Title: Cavia porcellus Tbc1d1 TBC1 domain family member 1 isoform X1

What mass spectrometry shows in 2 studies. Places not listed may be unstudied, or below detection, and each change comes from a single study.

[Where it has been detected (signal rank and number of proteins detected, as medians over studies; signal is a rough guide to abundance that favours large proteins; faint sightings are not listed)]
choroid [rank 2400 of 6700 (1 study)]

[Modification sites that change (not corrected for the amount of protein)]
S507 phosphorylation (XP_005004539.1): aortic constriction plus isoproterenol heart failure vs sham control, in left ventricle free wall of guinea pig hearts: 2.9-fold higher (n=4)
S507 phosphorylation (XP_005004539.1): SB p38 inhibitor treatment vs no inhibitor, both in aortic constriction plus isoproterenol heart failure, in left ventricle free wall of guinea pig hearts: 2-fold lower (n=4)